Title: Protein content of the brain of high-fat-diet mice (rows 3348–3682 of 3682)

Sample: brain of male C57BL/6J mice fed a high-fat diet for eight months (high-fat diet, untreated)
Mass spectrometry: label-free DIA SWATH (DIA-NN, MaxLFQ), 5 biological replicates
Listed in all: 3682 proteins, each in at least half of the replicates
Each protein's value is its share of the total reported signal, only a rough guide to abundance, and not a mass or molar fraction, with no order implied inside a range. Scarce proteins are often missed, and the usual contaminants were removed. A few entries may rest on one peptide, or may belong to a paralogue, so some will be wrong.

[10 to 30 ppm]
Abcb10 [Q9JI39]
Abcb1a [P21447]
Abcb9 [Q9JJ59]
Abhd3 [Q91ZH7]
Acsm1 [Q91VA0]
Adcy2 [Q80TL1]
Adgrb2 [Q8CGM1]
Adgrb3 [Q80ZF8]
Ahi1 [Q8K3E5]
Aifm3 [Q3TY86]
Akap1 [O08715]
Akap2
Amdhd1 [Q9DBA8]
Anxa4 [P97429]
Apbb1 [Q9QXJ1]
Arfgef1 [G3X9K3]
Arhgap25 [Q8BYW1]
Arhgef12 [Q8R4H2]
Asphd1 [Q2TA57]
Atg2b [Q80XK6]
Atp2a3 [Q64518]
Atxn2 [O70305]
B2m [P01887]
Baat [Q91X34]
Bag3 [Q9JLV1]
Bcap31 [Q61335]
Bckdk [O55028]
Bcl2l2 [P70345]
Birc6 [O88738]
Btf3 [Q64152]
C1qtnf4 [Q8R066]
Ca8 [P28651]
Cacna1b [O55017]
Cav1 [P49817]
Ccz1 [Q8C1Y8]
Cd82 [P40237]
Cd9 [P40240]
Cdh6 [P97326]
Cdkn1b [P46414]
Cert1 [Q9EQG9]
Cfh [P06909]
Cisd3 [B1AR13]
Cnnm1 [Q0GA42]
Cnot9 [Q9JKY0]
Coil [Q5SU73]
Col4a4 [Q9QZR9]
Cops7b [Q8BV13]
Coq5 [Q9CXI0]
Coq6 [Q8R1S0]
Cox7a2l
Cpd [O89001]
Cpne2 [P59108]
Cpped1 [Q8BFS6]
Cptp [Q8BS40]
Csk [P41241]
Ctsz [Q9WUU7]
Cuedc2 [Q9CXX9]
Cx3cl1 [O35188]
Cyp4a14 [O35728]
Cyp4x1 [Q6A152]
Daam1 [Q8BPM0]
Dars2 [Q8BIP0]
Dbndd2 [Q9CRD4]
Dcaf8 [Q8N7N5]
Dcakd [Q8BHC4]
Ddn [Q80TS7]
Dgkh [D3YXJ0]
Dgkq [Q6P5E8]
Dock3 [Q8CIQ7]
Dpp7 [Q9ET22]
Dpy19l1 [A6X919]
Dtx3 [Q80V91]
Ecsit [Q9QZH6]
Edc3 [Q8K2D3]
Eif2a [Q8BJW6]
Eif2b5 [Q8CHW4]
Elmo1 [Q8BPU7]
Eln [P54320]
Eml4 [Q3UMY5]
Enah [Q03173]
Faf1 [P54731]
Fam210a [Q8BGY7]
Fam234b [Q8BYI8]
Fam241b [Q9D882]
Fcsk [Q7TMC8]
Fdx1 [P46656]
Fgf1 [P61148]
Fhip1b [Q3U2I3]
Fmnl2 [A2APV2]
Fmo5 [P97872]
Fto [Q8BGW1]
Gale [Q8R059]
Galm [Q8K157]
Gdpgp1 [Q3TLS3]
Glmn [Q8BZM1]
Golga2 [Q921M4]
Golt1b [Q9CR60]
Gopc [Q8BH60]
Gpc4 [P51655]
Gramd1b [Q80TI0]
Grid2 [Q61625]
Gstm2 [P15626]
Hap1 [O35668]
Hars2 [Q99KK9]
Hax1 [O35387]
Hccs [P53702]
Hip1 [Q8VD75]
Hmbs [P22907]
Hmgn5 [Q9JL35]
Ilvbl [Q8BU33]
Itih3 [Q61704]
Itsn2 [Q9Z0R6]
Jcad [Q5DTX6]
Katnal1 [Q8K0T4]
Kcnab1 [P63143]
Kdsr [Q6GV12]
Kit [P05532]
Kpna6 [O35345]
Lgmn [O89017]
Limch1 [Q3UH68]
Lrfn1 [Q2WF71]
Lrrc8c [Q8R502]
Lzts3 [A2AHG0]
Marchf5 [Q3KNM2]
Mast1 [Q9R1L5]
Mb [P04247]
Mcam [Q8R2Y2]
Mef2d [Q63943]
Memo1 [Q91VH6]
Mien1 [Q9CQ86]
Mms19 [Q9D071]
Mocs3 [A2BDX3]
Mogs [Q80UM7]
Mprip [P97434]
Mri1 [Q9CQT1]
Mrpl21 [Q9D1N9]
Mrpl45 [Q9D0Q7]
Mrpl47 [Q8K2Y7]
Mrpl49 [Q9CQ40]
Mrpl50 [Q8VDT9]
Mrpl53 [Q9D1H8]
Mrps15 [Q9DC71]
Mrps28 [Q9CY16]
Mrps34 [Q9JIK9]
Mrps5 [Q99N87]
Mrps7 [Q80X85]
Mtnd3
Myadm [O35682]
Myh1 [Q5SX40]
Mylpf
Naa35 [Q6PHQ8]
Nanp [Q9CPT3]
Ncbp1 [Q3UYV9]
Ndufaf3 [Q9JKL4]
Ndufaf4 [Q9D1H6]
Nhlrc2 [Q8BZW8]
Nlgn1 [Q99K10]
Nlrp1b
Nlrx1 [Q3TL44]
Nop56 [Q9D6Z1]
Ntng2 [Q8R4F1]
Nudcd2 [Q9CQ48]
Nup133 [Q8R0G9]
Nup210 [Q9QY81]
Osbpl10 [S4R1M9]
Ostf1 [Q62422]
Otc [P11725]
Oxnad1 [Q8VE38]
Pacs2 [Q3V3Q7]
Pah [P16331]
Pak3 [Q61036]
Pak5 [Q8C015]
Pam16 [Q9CQV1]
Papss1 [Q60967]
Parp1 [P11103]
Pcbp4 [P57724]
Pde4a [O89084]
Pdlim1 [O70400]
Phaf1 [Q922R1]
Phospho1 [Q8R2H9]
Plekha1 [Q8BUL6]
Plekha6 [Q7TQG1]
Plekhb1 [Q9QYE9]
Plppr3 [Q7TPB0]
Pls1 [Q3V0K9]
Plxna2 [P70207]
Plxnc1 [Q9QZC2]
Plxnd1 [Q3UH93]
Pnkd [Q69ZP3]
Pnpt1 [Q8K1R3]
Poldip3 [Q8BG81]
Ppp1r11 [Q8K1L5]
Ppp1r12c [Q3UMT1]
Prex1 [Q69ZK0]
Prkab2 [Q6PAM0]
Prkra [Q9WTX2]
Prph [P15331]
Psme3 [P61290]
Pym1 [Q8CHP5]
R3hdm2 [Q80TM6]
Rad23a [P54726]
Ramac [Q9CQY2]
Ranbp9 [P69566]
Rbbp4 [Q60972]
Retreg3 [Q9CQV4]
Rgs10 [Q9CQE5]
Rgs12 [Q8CGE9]
Rhof [Q8BYP3]
Rmnd5a [Q80YQ8]
Rp2 [Q9EPK2]
Rpl10 [Q6ZWV3]
Rpl22l1 [Q9D7S7]
Rpl37a [P61514]
Rraga [Q80X95]
Rras2 [P62071]
Rrbp1 [Q99PL5]
Rtn4r [Q99PI8]
S100a9 [P31725]
Scfd2 [Q8BTY8]
Selenbp2 [Q63836]
Selenom [Q8VHC3]
Sephs1 [Q8BH69]
Serpini1 [O35684]
Sf3b6 [P59708]
Shc3 [Q61120]
Shoc2 [O88520]
Sirt5 [Q8K2C6]
Slc25a19 [Q9DAM5]
Slc2a13 [Q3UHK1]
Slc30a1 [Q60738]
Smpd3 [Q9JJY3]
Snn [P61807]
Snw1 [Q9CSN1]
Snx16 [Q8C080]
Spag9 [Q58A65]
Srrm1 [Q52KI8]
Srsf5 [O35326]
Srsf6 [Q3TWW8]
Sst [P60041]
Stk25 [Q9Z2W1]
Stmn3 [O70166]
Stt3b [Q3TDQ1]
Suox [Q8R086]
Sypl1 [O09117]
Tamalin [Q9JJA9]
Tapt1 [Q4VBD2]
Tars2 [Q3UQ84]
Tbc1d10a [P58802]
Tbcd [Q8BYA0]
Tbce [Q8CIV8]
Tbk1 [Q9WUN2]
Tceal5 [Q8CCT4]
Thrap3 [Q569Z6]
Tmed8 [Q3UHI4]
Tomm40l [Q9CZR3]
Tpm4 [Q6IRU2]
Tprkb [Q8QZZ7]
Ttc9 [Q3V038]
Ttr [P07309]
Txnrd2 [Q9JLT4]
Uap1 [Q91YN5]
Ube3b [Q9ES34]
Ublcp1 [Q8BGR9]
Ugt1a1 [Q63886]
Unc13b [Q9Z1N9]
Usp39 [Q3TIX9]
Usp47 [Q8BY87]
Vamp4 [O70480]
Vip [P32648]
Vkorc1l1 [Q6TEK5]
Vps28 [Q9D1C8]
Vps39 [Q8R5L3]
Washc3 [Q9CR27]
Washc5 [Q8C2E7]
Wnk1 [P83741]
Wnk2 [Q3UH66]
Wrnip1 [Q91XU0]
Xkr4 [Q5GH67]
Ythdf3 [Q8BYK6]
Zc3h15 [Q3TIV5]
Zyg11b [Q3UFS0]
Zyx [Q62523]

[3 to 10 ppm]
Abcf3 [Q8K268]
Acsl4 [Q9QUJ7]
Agtpbp1 [Q641K1]
Anxa1 [P10107]
Brcc3 [P46737]
Ces3a [Q63880]
Cfdp1 [O88271]
Cmc1 [Q9CPZ8]
Cox7b [P56393]
Csnk1e [Q9JMK2]
Cyp51a1 [Q8K0C4]
Dcxr [Q91X52]
Des [P31001]
Fbxl17 [Q9QZN1]
Fhl2 [O70433]
Fundc1 [Q9DB70]
Ggps1 [Q9WTN0]
Gldc [Q91W43]
Gna14 [P30677]
Golga1 [Q9CW79]
Heatr5b [Q8C547]
Hectd1 [Q69ZR2]
Hecw1 [Q8K4P8]
Irgm1 [Q60766]
Kif3b [Q61771]
Lmbrd2 [Q8C561]
Mark3 [Q03141]
Mlip [Q5FW52]
Mrpl23 [O35972]
N6amt1
Naa25 [Q8BWZ3]
Pecr [Q99MZ7]
Pip5k1a [P70182]
Pithd1 [Q8BWR2]
Plp2 [Q9R1Q7]
Rbfox3 [Q8BIF2]
Reep1 [Q8BGH4]
Rpl36a [P83882]
Rps6ka2 [Q9WUT3]
Sars2 [Q9JJL8]
Serpine2 [Q07235]
Sf3b5 [Q923D4]
Sirt3 [Q8R104]
Slc12a6 [Q924N4]
Slc4a3 [P16283]
Sult1a1 [P52840]
Tmem121b [Q99MX7]
Tspan7 [Q62283]
Washc2 [Q6PGL7]
Yjefn3 [F6W8I0]
Zfand2b [Q91X58]

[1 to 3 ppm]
Agxt2 [Q3UEG6]
Sephs2 [P97364]